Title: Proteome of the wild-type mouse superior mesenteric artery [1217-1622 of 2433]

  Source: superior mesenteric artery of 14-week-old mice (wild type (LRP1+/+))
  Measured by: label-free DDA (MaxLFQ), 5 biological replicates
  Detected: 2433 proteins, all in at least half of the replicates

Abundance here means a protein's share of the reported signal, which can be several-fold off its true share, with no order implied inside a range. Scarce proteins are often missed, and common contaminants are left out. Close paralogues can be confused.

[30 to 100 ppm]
ABC-type organic anion transporter ABCA8B (Abca8b); ATP-binding cassette sub-family A member 9 (Abca9); Lysophosphatidylserine lipase ABHD12 (Abhd12); Phosphatidylserine lipase ABHD16A (Abhd16a); Cytoplasmic aconitate hydratase (Aco1); Acyl-coenzyme A thioesterase 2, mitochondrial (Acot2); Low molecular weight phosphotyrosine protein phosphatase (Acp1); Medium-chain acyl-CoA ligase ACSF2, mitochondrial (Acsf2).
Actin-like protein 6A (Actl6a); Disintegrin and metalloproteinase domain-containing protein 10 (Adam10); Adenylate cyclase type 5 (Adcy5); Gamma-adducin (Add3); Adenosine kinase (Adk); Adenylosuccinate lyase (Adsl); Adenylosuccinate synthetase isozyme 2 (Adss2); Mitochondrial inner membrane m-AAA protease component AFG3L2 (Afg3l2).
1-acyl-sn-glycerol-3-phosphate acyltransferase gamma (Agpat3); 1-acyl-sn-glycerol-3-phosphate acyltransferase delta (Agpat4); Aminoacyl tRNA synthase complex-interacting multifunctional protein 2 (Aimp2); Aldehyde dehydrogenase 1A1 (Aldh1a1); Mitochondrial 10-formyltetrahydrofolate dehydrogenase (Aldh1l2); 4-trimethylaminobutyraldehyde dehydrogenase (Aldh9a1); Alkaline phosphatase, tissue-nonspecific isozyme (Alpl); THO complex subunit 4 (Alyref).
AP-1 complex subunit beta-1 (Ap1b1); AP-3 complex subunit beta-1 (Ap3b1); Apolipoprotein A-IV (Apoa4); DCC-interacting protein 13-alpha (Appl1); ADP-ribosylation factor 5 (Arf5); Rho guanine nucleotide exchange factor 2 (Arhgef2); ADP-ribosylation factor-like protein 1 (Arl1); ADP-ribosylation factor-like protein 3 (Arl3).
Armadillo repeat-containing protein 10 (Armc10); Arpin (Arpin); Ecto-ADP-ribosyltransferase 3 (Art3); ATP synthase F(1) complex subunit delta, mitochondrial (Atp5f1d); V-type proton ATPase subunit E 1 (Atp6v1e1); Methylglutaconyl-CoA hydratase, mitochondrial (Auh); BAG family molecular chaperone regulator 3 (Bag3); Bcl-2 homologous antagonist/killer (Bak1).
Barrier-to-autointegration factor (Banf1); B-cell receptor-associated protein 29 (Bcap29); Bcl-2-associated transcription factor 1 (Bclaf1); Myc box-dependent-interacting protein 1 (Bin1); Serine hydrolase BPHL (Bphl); 3'(2'),5'-bisphosphate nucleotidase 1 (Bpnt1); Golgi-resident adenosine 3',5'-bisphosphate 3'-phosphatase (Bpnt2); eIF5-mimic protein 2 (Bzw1).
Complement C1q tumor necrosis factor-related protein 5 (C1qtnf5); Carbonic anhydrase 3 (Ca3); Calpain-1 catalytic subunit (Capn1); Calpain-5 (Capn5); Calpain small subunit 1 (Capns1); Calpastatin (Cast); Chromobox protein homolog 5 (Cbx5); PAT complex subunit CCDC47 (Ccdc47).
CCN family member 2 (Ccn2); CCN family member 3 (Ccn3); Serine/threonine-protein kinase MRCK beta (Cdc42bpb); Carboxylesterase 1D (Ces1d); Charged multivesicular body protein 3 (Chmp3); Charged multivesicular body protein 6 (Chmp6); CDGSH iron-sulfur domain-containing protein 2 (Cisd2); Creatine kinase M-type (Ckm).
Claudin-5 (Cldn5); C-type lectin domain family 10 member A (Clec10a); Chemerin-like receptor 1 (Cmklr1); UMP-CMP kinase (Cmpk1); Cytosolic non-specific dipeptidase (Cndp2); 2',3'-cyclic-nucleotide 3'-phosphodiesterase (Cnp); Collagen alpha-2(V) chain (Col5a2); Collectin-12 (Colec12).
Procollagen galactosyltransferase 1 (Colgalt1); COP9 signalosome complex subunit 2 (Cops2); COP9 signalosome complex subunit 3 (Cops3); COP9 signalosome complex subunit 6 (Cops6); Cytochrome c oxidase subunit 4 isoform 2, mitochondrial (Cox4i2); Cytochrome c oxidase subunit 6B1 (Cox6b1); Protein disulfide isomerase Creld1 (Creld1); Alpha-crystallin B chain (Cryab).
Cold shock domain-containing protein E1 (Csde1); Cystatin-C (Cst3); Catenin beta-1 (Ctnnb1); Pro-cathepsin H (Ctsh); Cathepsin Z (Ctsz); Cytochrome b5 (Cyb5a); Cytochrome b5 type B (Cyb5b); Cytochrome P450 (Cyp2d22).
Cytochrome P450 2E1 (Cyp2e1); Dynactin subunit 1 (Dctn1); Probable ATP-dependent RNA helicase DDX17 (Ddx17); Protein DEK (Dek); Deoxyguanosine kinase, mitochondrial (Dguok); Dihydroorotate dehydrogenase (quinone), mitochondrial (Dhodh); Myotonin-protein kinase (Dmpk); DnaJ homolog subfamily A member 2 (Dnaja2).
DnaJ homolog subfamily C member 11 (Dnajc11); DnaJ homolog subfamily C member 3 (Dnajc3); Dynamin-1-like protein (Dnm1l); Dynamin-2 (Dnm2); Dolichol-phosphate mannosyltransferase subunit 1 (Dpm1); Enoyl-CoA delta isomerase 2 (Eci2); 116 kDa U5 small nuclear ribonucleoprotein component (Eftud2); Eukaryotic translation initiation factor 3 subunit A (Eif3a).
Eukaryotic translation initiation factor 3 subunit C (Eif3c); Eukaryotic translation initiation factor 3 subunit E (Eif3e); Eukaryotic translation initiation factor 3 subunit H (Eif3h); Eukaryotic initiation factor 4A-III (Eif4a3); ELAV-like protein 1 (Elavl1); Very long chain fatty acid elongase 1 (Elovl1); ER membrane protein complex subunit 1 (Emc1); ER membrane protein complex subunit 2 (Emc2).
ER membrane protein complex subunit 3 (Emc3); Epithelial membrane protein 2 (Emp2); Glutamyl aminopeptidase (Enpep); Ectonucleotide pyrophosphatase/phosphodiesterase family member 3 (Enpp3); Bis(5'-adenosyl)-triphosphatase enpp4 (Enpp4); Bifunctional glutamate/proline--tRNA ligase (Eprs1); Endoplasmic reticulum aminopeptidase 1 (Erap1); Eukaryotic peptide chain release factor subunit 1 (Etf1).
Persulfide dioxygenase ETHE1, mitochondrial (Ethe1); Prothrombin (F2); Phenylalanine--tRNA ligase beta subunit (Farsb); FAT atypical cadherin 1 (Fat1); IgG receptor FcRn large subunit p51 (Fcgrt); Fibroblast growth factor 1 (Fgf1); Fibroleukin (Fgl2); Four and a half LIM domains protein 2 (Fhl2).
Four and a half LIM domains protein 3 (Fhl3); Peptidyl-prolyl cis-trans isomerase FKBP4 (Fkbp4); Flavin-containing monooxygenase 5 (Fmo5); Ketosamine-3-kinase (Fn3krp); Frizzled-1 (Fzd1); Frizzled-7 (Fzd7); Galactokinase (Galk1); Polypeptide N-acetylgalactosaminyltransferase 2 (Galnt2).
Neuromodulin (Gap43); Glycine--tRNA ligase (Gars1); Lysosomal acid glucosylceramidase (Gba1); 1,4-alpha-glucan-branching enzyme (Gbe1); ATPase GET3 (Get3); Growth hormone-inducible transmembrane protein (Ghitm); Glycerol kinase (Gk); Lactoylglutathione lyase (Glo1).
Mannose-1-phosphate guanylyltransferase catalytic subunit beta (Gmppb); Guanine nucleotide-binding protein G(i) subunit alpha-1 (Gnai1); COP9 signalosome complex subunit 1 (Gps1); Probable glutathione peroxidase 8 (Gpx8); Growth factor receptor-bound protein 2 (Grb2); Guanylate cyclase soluble subunit alpha-1 (Gucy1a1); PTB domain-containing engulfment adapter protein 1 (Gulp1); H-2 class I histocompatibility antigen, K-B alpha chain (H2-K1).
GDH/6PGL endoplasmic bifunctional protein (H6pd); Hydroxyacylglutathione hydrolase, mitochondrial (Hagh); Histone deacetylase 1 (Hdac1); Beta-hexosaminidase subunit beta (Hexb); Heparan-alpha-glucosaminide N-acetyltransferase (Hgsnat); High mobility group nucleosome-binding domain-containing protein 5 (Hmgn5); Heme oxygenase 2 (Hmox2); Heterogeneous nuclear ribonucleoprotein A0 (Hnrnpa0).
Inactive hydroxysteroid dehydrogenase-like protein 1 (Hsdl1); Heat shock 70 kDa protein 12B (Hspa12b); Heat shock protein beta-6 (Hspb6); Isoleucine--tRNA ligase, cytoplasmic (Iars1); Interferon-induced transmembrane protein 2 (Ifitm2); Immunoglobulin superfamily member 8 (Igsf8); Interleukin enhancer-binding factor 2 (Ilf2); Indolethylamine N-methyltransferase (Inmt).
Importin-5 (Ipo5); Importin-7 (Ipo7); IST1 homolog (Ist1); Inositol-3-phosphate synthase 1 (Isyna1); Integrin beta-4 (Itgb4); Inter-alpha-trypsin inhibitor heavy chain H2 (Itih2); Protein jagunal homolog 1 (Jagn1); Junctophilin-2 (Jph2).
Calcium-activated potassium channel subunit alpha-1 (Kcnma1); Calcium-activated potassium channel subunit beta-1 (Kcnmb1); BTB/POZ domain-containing protein KCTD12 (Kctd12); KH domain-containing, RNA-binding, signal transduction-associated protein 1 (Khdrbs1); Kinesin light chain 1 (Klc1); Importin subunit alpha-3 (Kpna4); L-2-hydroxyglutarate dehydrogenase, mitochondrial (L2hgdh); Glutathione S-transferase LANCL1 (Lancl1).
Protein lin-7 homolog C (Lin7c); Lysyl oxidase homolog 1 (Loxl1); Lysophospholipid acyltransferase 5 (Lpcat3); Leucine-rich PPR motif-containing protein, mitochondrial (Lrpprc); Leucine-rich repeat-containing protein 47 (Lrrc47); ADP-ribose glycohydrolase MACROD1 (Macrod1); Alpha-mannosidase 2 (Man2a1); Dual specificity mitogen-activated protein kinase kinase 1 (Map2k1).
Mitogen-activated protein kinase 3 (Mapk3); Microtubule-associated protein RP/EB family member 2 (Mapre2); E3 ubiquitin-protein ligase MARCHF5 (Marchf5); Methionine--tRNA ligase, cytoplasmic (Mars1); Matrilin-2 (Matn2); Methylcrotonoyl-CoA carboxylase subunit alpha, mitochondrial (Mccc1); Calcium uniporter protein, mitochondrial (Mcu); NADP-dependent malic enzyme (Me1).
Microfibrillar-associated protein 5 (Mfap5); Monoglyceride lipase (Mgll); Methylmalonyl-CoA mutase, mitochondrial (Mmut); Mitochondrial pyruvate carrier 1 (Mpc1); Myosin phosphatase Rho-interacting protein (Mprip); C-1-tetrahydrofolate synthase, cytoplasmic (Mthfd1); Metaxin-1 (Mtx1); Matrix remodeling-associated protein 8 (Mxra8).
Unconventional myosin-XVIIIa (Myo18a); N-alpha-acetyltransferase 15, NatA auxiliary subunit (Naa15); Nascent polypeptide-associated complex subunit alpha, muscle-specific form (Naca); Alpha-N-acetylgalactosaminidase (Naga); Nicotinamide phosphoribosyltransferase (Nampt); Asparagine--tRNA ligase, cytoplasmic (Nars1); Neutral cholesterol ester hydrolase 1 (Nceh1); Nck-associated protein 1 (Nckap1).
BOS complex subunit NCLN (Ncln); Protein NDRG1 (Ndrg1); Protein NDRG2 (Ndrg2); NADH dehydrogenase [ubiquinone] 1 alpha subcomplex subunit 2 (Ndufa2); NADH dehydrogenase [ubiquinone] 1 alpha subcomplex subunit 4-like 2 (Ndufa4l2); NADH dehydrogenase [ubiquinone] 1 alpha subcomplex subunit 7 (Ndufa7); NADH dehydrogenase [ubiquinone] 1 alpha subcomplex assembly factor 2 (Ndufaf2); NADH dehydrogenase [ubiquinone] 1 alpha subcomplex assembly factor 4 (Ndufaf4).
NADH dehydrogenase [ubiquinone] 1 subunit C2 (Ndufc2); NADH dehydrogenase [ubiquinone] iron-sulfur protein 5 (Ndufs5); Nidogen-2 (Nid2); Protein NipSnap homolog 1 (Nipsnap1); NLR family member X1 (Nlrx1); Nucleoside diphosphate kinase 3 (Nme3); Probable aminopeptidase NPEPL1 (Npepl1); Vesicle-fusing ATPase (Nsf).
NSFL1 cofactor p47 (Nsfl1c); Netrin-4 (Ntn4); Nuclear ubiquitous casein and cyclin-dependent kinase substrate 1 (Nucks1); Nuclear migration protein nudC (Nudc); Prolyl 4-hydroxylase subunit alpha-1 (P4ha1); Serine/threonine-protein kinase PAK 2 (Pak2); Paralemmin-1 (Palm); Poly(rC)-binding protein 2 (Pcbp2).
Propionyl-CoA carboxylase beta chain, mitochondrial (Pccb); Protein-L-isoaspartate(D-aspartate) O-methyltransferase (Pcmt1); Protein disulfide-isomerase A5 (Pdia5); Sister chromatid cohesion protein PDS5 homolog B (Pds5b); Pyridoxal kinase (Pdxk); Platelet factor 4 (Pf4); Profilin-2 (Pfn2); Phosphoglucomutase-1 (Pgm1).
GPI-anchor transamidase (Pigk); GPI-anchor transamidase component PIGS (Pigs); Phosphatidylinositol transfer protein beta isoform (Pitpnb); Presequence protease, mitochondrial (Pitrm1); Urokinase plasminogen activator surface receptor (Plaur); 1-phosphatidylinositol 4,5-bisphosphate phosphodiesterase (Plcb4); Multifunctional procollagen lysine hydroxylase and glycosyltransferase LH3 (Plod3); Myelin proteolipid protein (Plp1).
Pyridoxal phosphate homeostasis protein (Plpbp); Phospholipid scramblase 4 (Plscr4); Plasmalemma vesicle-associated protein (Plvap); Plexin domain-containing protein 2 (Plxdc2); Plexin-B2 (Plxnb2); Mitochondrial-processing peptidase subunit alpha (Pmpca); Purine nucleoside phosphorylase (Pnp); DNA-directed RNA polymerase II subunit RPB2 (Polr2b).
Inorganic pyrophosphatase 2, mitochondrial (Ppa2); Peptidyl-prolyl cis-trans isomerase D (Ppid); Protein phosphatase 1A (Ppm1a); Protein phosphatase methylesterase 1 (Ppme1); Protein phosphatase 1 regulatory subunit 12C (Ppp1r12c); Protein phosphatase 1 regulatory subunit 7 (Ppp1r7); Serine/threonine-protein phosphatase 2A 55 kDa regulatory subunit B alpha isoform (Ppp2r2a); Serine/threonine-protein phosphatase 2A 56 kDa regulatory subunit alpha isoform (Ppp2r5a).
cAMP-dependent protein kinase catalytic subunit alpha (Prkaca); Protein kinase C delta type (Prkcd); Protein arginine N-methyltransferase 1 (Prmt1); Pre-mRNA-processing-splicing factor 8 (Prpf8); Phosphoribosyl pyrophosphate synthase-associated protein 1 (Prpsap1); Proteasome subunit beta type-8 (Psmb8); 26S proteasome regulatory subunit 4 (Psmc1); 26S proteasome regulatory subunit 6A (Psmc3).
26S proteasome regulatory subunit 6B (Psmc4); 26S proteasome regulatory subunit 8 (Psmc5); 26S proteasome regulatory subunit 10B (Psmc6); 26S proteasome non-ATPase regulatory subunit 13 (Psmd13); 26S proteasome non-ATPase regulatory subunit 14 (Psmd14); 26S proteasome non-ATPase regulatory subunit 3 (Psmd3); 26S proteasome non-ATPase regulatory subunit 5 (Psmd5); Proteasome activator complex subunit 1 (Psme1).
Proteasome activator complex subunit 2 (Psme2); Prostaglandin reductase-3 (Ptgr3); Transcriptional regulator protein Pur-beta (Purb); Pyrroline-5-carboxylate reductase 2 (Pycr2); Dihydropteridine reductase (Qdpr); Ras-related protein Rab-24 (Rab24); Ras-related protein Rab-3A (Rab3a); Ras-related protein Rab-3D (Rab3d).
Ras-related protein Rab-8B (Rab8b); RNA-binding protein Raly (Raly); Serine hydrolase RBBP9 (Rbbp9); Reticulocalbin-1 (Rcn1); Reticulocalbin-3 (Rcn3); Rho-related GTP-binding protein RhoG (Rhog); Mitochondrial Rho GTPase 1 (Rhot1); Aminopeptidase B (Rnpep).
Protein XRP2 (Rp2); Large ribosomal subunit protein uL16 (Rpl10); Large ribosomal subunit protein eL15 (Rpl15); Large ribosomal subunit protein eL20 (Rpl18a); Large ribosomal subunit protein eL30 (Rpl30); Large ribosomal subunit protein uL29 (Rpl35); Large ribosomal subunit protein eL33 (Rpl35a); Large ribosomal subunit protein eL42 (Rpl36a).
Small ribosomal subunit protein uS19 (Rps15); Small ribosomal subunit protein eS17 (Rps17); Small ribosomal subunit protein uS12 (Rps23); Small ribosomal subunit protein eS27 (Rps27); Ras-related protein R-Ras2 (Rras2); Histone deacetylase complex subunit SAP18 (Sap18); Small COPII coat GTPase SAR1A (Sar1a); Sarcosine dehydrogenase, mitochondrial (Sardh).
Secretory carrier-associated membrane protein 3 (Scamp3); Saccharopine dehydrogenase-like oxidoreductase (Sccpdh); Secernin-1 (Scrn1); Epimerase family protein SDR39U1 (Sdr39u1); Protein SEC13 homolog (Sec13); Sec24-related gene family, member D (S. cerevisiae) (Sec24d); Protein transport protein Sec31A (Sec31a); Alpha-1-antitrypsin 1-5 (Serpina1e).
Leukocyte elastase inhibitor (Serpinb9); Splicing factor 3B subunit 3 (Sf3b3); Alpha-sarcoglycan (Sgca); Serine hydroxymethyltransferase, mitochondrial (Shmt2); Monocarboxylate transporter 1 (Slc16a1); Mitochondrial carnitine/acylcarnitine carrier protein (Slc25a20); Solute carrier family 2, facilitated glucose transporter member 1 (Slc2a1); Sodium-dependent noradrenaline transporter (Slc6a2).
Sodium/hydrogen exchanger 1 (Slc9a1); Sodium/hydrogen exchanger 6 (Slc9a6); Acid sphingomyelinase-like phosphodiesterase 3b (Smpdl3b); Gamma-synuclein (Sncg); Small nuclear ribonucleoprotein-associated protein B (Snrpb); Small nuclear ribonucleoprotein Sm D1 (Snrpd1); Small nuclear ribonucleoprotein G (Snrpg); Sorting nexin-3 (Snx3).
Sorting nexin-9 (Snx9); Sortilin (Sort1); SPARC (Sparc); SPARC-like protein 1 (Sparcl1); Sepiapterin reductase (Spr); Signal recognition particle subunit SRP54 (Srp54); Single-stranded DNA-binding protein, mitochondrial (Ssbp1); Metalloreductase STEAP4 (Steap4).
Stromal interaction molecule 1 (Stim1); Serine-threonine kinase receptor-associated protein (Strap); Striatin-3 (Strn3); Syntaxin-18 (Stx18); Syntaxin-binding protein 1 (Stxbp1); Syntaxin-binding protein 3 (Stxbp3); Activated RNA polymerase II transcriptional coactivator p15 (Sub1); Succinate--CoA ligase [GDP-forming] subunit beta, mitochondrial (Suclg2).
Extracellular sulfatase Sulf-1 (Sulf1); Antigen peptide transporter 2 (Tap2); Tapasin (Tapbp); Threonine--tRNA ligase 1, cytoplasmic (Tars1); Transducin beta-like protein 2 (Tbl2); Thromboxane A2 receptor (Tbxa2r); Testin (Tes); TFG protein (Tfg).
Thyroid hormone receptor-associated protein 3 (Thrap3); Tight junction protein 1 (Tjp1); Talin-2 (Tln2); Transmembrane 9 superfamily member 4 (Tm9sf4); Transmembrane emp24 domain-containing protein 5 (Tmed5); Transmembrane protein 205 (Tmem205); Trimeric intracellular cation channel type B (Tmem38b); Mechanosensitive cation channel TMEM63A (Tmem63a).
Mitochondrial import receptor subunit TOM40 homolog (Tomm40); Torsin-1B (Tor1b); Tumor protein D54 (Tpd52l2); Tumor protein p63-regulated gene 1-like protein (Tprg1l); Transformer-2 protein homolog beta (Tra2b); Translocating chain-associated membrane protein 1 (Tram1); Transcription intermediary factor 1-beta (Trim28); Cdc42-interacting protein 4 (Trip10).
Tetraspanin-14 (Tspan14); Tetraspanin-6 (Tspan6); Thiosulfate sulfurtransferase (Tst); Tubulin beta-3 chain (Tubb3); Thioredoxin-like protein 1 (Txnl1); Thioredoxin reductase 1, cytoplasmic (Txnrd1); Splicing factor U2AF 35 kDa subunit (U2af1); U2 snRNP-associated SURP motif-containing protein (U2surp).
NEDD8-conjugating enzyme Ubc12 (Ube2m); UBX domain-containing protein 4 (Ubxn4); Protein unc-45 homolog A (Unc45a); General vesicular transport factor p115 (Uso1); Ubiquitin carboxyl-terminal hydrolase 14 (Usp14); Vitamin K epoxide reductase complex subunit 1-like protein 1 (Vkorc1l1); Vacuolar protein sorting-associated protein 26A (Vps26a); Vacuolar protein sorting-associated protein 26B (Vps26b).
von Willebrand factor A domain-containing protein 8 (Vwa8); Tryptophan--tRNA ligase, cytoplasmic (Wars1); Xin actin-binding repeat-containing protein 1 (Xirp1); Exportin-1 (Xpo1); Y-box-binding protein 1 (Ybx1); Synaptobrevin homolog YKT6 (Ykt6).